## rbp2a – Cellular retinol-binding protein type II, Danio rerio

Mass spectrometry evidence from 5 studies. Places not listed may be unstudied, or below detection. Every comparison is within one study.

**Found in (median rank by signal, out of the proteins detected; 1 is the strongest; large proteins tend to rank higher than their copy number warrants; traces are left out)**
liver [no. 180 of 3000 (2 studies, 140 to 240)]
ventricle [no. 370 of 5000 (1 study)]
gut [no. 260 of 480 (1 study)]
gastrointestinal tract [no. 1100 of 1700 (1 study)]
atrium [no. 3000 of 5300 (1 study)]